Title: Yersinia pestis Small ribosomal subunit protein bS20 (rpsT) [Q8ZIM3]

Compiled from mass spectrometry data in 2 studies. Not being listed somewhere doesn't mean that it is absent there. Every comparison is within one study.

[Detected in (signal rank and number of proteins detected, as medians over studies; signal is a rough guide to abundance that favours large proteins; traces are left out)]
- flea proventriculus (Yersinia pestis with Xenopsylla cheopis)	no. 120 of 1300 (1 study)
- cultured cells	no. 700 of 1600 (1 study)

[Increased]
- Yersinia pestis KIM10+ grown in LB broth at 37 °C to mid-exponential phase; hdfR deletion vs wild type, grown at 37 °C: 1.7-fold (n=5)